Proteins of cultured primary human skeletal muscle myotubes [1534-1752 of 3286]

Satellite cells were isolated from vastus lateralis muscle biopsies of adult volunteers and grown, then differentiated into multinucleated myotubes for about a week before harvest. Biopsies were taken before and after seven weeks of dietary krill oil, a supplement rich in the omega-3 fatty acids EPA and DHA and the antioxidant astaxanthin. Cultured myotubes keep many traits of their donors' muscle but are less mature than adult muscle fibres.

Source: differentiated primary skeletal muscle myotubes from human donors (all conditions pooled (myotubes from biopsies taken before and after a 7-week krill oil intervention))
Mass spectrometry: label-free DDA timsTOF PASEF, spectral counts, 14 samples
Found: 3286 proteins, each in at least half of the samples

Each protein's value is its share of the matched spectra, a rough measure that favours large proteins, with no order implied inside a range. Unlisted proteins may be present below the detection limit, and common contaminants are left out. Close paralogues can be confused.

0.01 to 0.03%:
AARS2
ABCA8
ABCB6
ACOT8
ACTN2
AGO2
AIFM2
AIP
AKR1C2
ALDH3A2
ALDH4A1
APOBEC3C
ARFGAP1
ARMCX3
ASAH1
BAG2
BCAT1
BCS1L
C12orf57
CCAR2
CDC42EP1
CDIPT
CDK5RAP3
CFL2
CHMP5
CIRBP
CLPTM1L
CLPX
COG3
COMMD3
COMMD4
COPS8
COPZ2
CPNE1
CRIP2
CSK
CSNK2A2
CTBS
CTHRC1
CTSZ
CUL4A
CYGB
DAZAP1
DHRS1
DIP2B
DPP7
DPY30
ECI1
EDC4
EEF1E1
EFL1
EIF2B4
EIF2S2
EIF4E
EIF5
EML3
EPM2AIP1
ERBIN
EZR
FAHD2A
FAM3C
FKBP1A
FOCAD
FTSJ3
GADD45GIP1
GALK1
GEMIN5
GET3
GFM1
GLOD4
GMDS
GMFB
GMPPA
GNAI3
GOLGA5
GRB2
GSTZ1
GTF2I
H1-10
H1-5
HEATR5A
HGS
HIP1
HK2
HNMT
HSPBP1
IFIT3
IFIT5
IL6ST
ITCH
KDELR1
KDELR2
KDSR
KHDRBS1
KIRREL1
KPNA6
LAMB1
LAMP2
LAMTOR5
LANCL2
LDLR
LOX
LPAR1
LUC7L3
MAGT1
MAK16
MAP2K3
MOB4
MRPL12
MRPL15
MRPL49
MT2A
MTHFD1L
MVB12A
MYDGF
MYL11
NADK2
NDUFA10
NDUFB10
NDUFS6
NENF
NUCB2
NUP205
NUP85
NUP98
OSBP
OSTF1
P0DN76
PDXDC1
PEX19
PFAS
PHPT1
POFUT2
POGLUT3
PPIF
PPP1CB
PPP1R14B
PPP3CB
PREB
PRKRA
PRPF19
PRPF31
PRPSAP1
PTCD3
PTPN12
QNG1
RAB23
RAB8A
RABEP1
RALA
RALY
RBM14
RBM4
RDH14
RELCH
RER1
RNF114
RPL28
RPL34
RPL36A
RPS20
RPS21
RPS23
RPS24
RRP12
S100A13
SAR1B
SBDS
SCPEP1
SEC61G
SEH1L
SETD7
SH3PXD2B
SLC12A9
SLK
SMC3
SNRNP40
SNX5
SORBS3
SPR
SRP9
SRSF3
SSR1
SSRP1
STK24
STX4
SYAP1
SYNE3
TAP1
TARDBP
TECR
TEX10
THOP1
THY1
TIAL1
TIMM50
TIMM9
TMEM214
TMEM263
TMSB10
TOR1A
TPBG
TRIP6
TSFM
TSG101
TSPO
TUBB2A
TXNDC17
UBXN1
UBXN6
UFD1
UMPS
VCPIP1
VPS16
WDR11
XRN2
YAP1
YES1
YKT6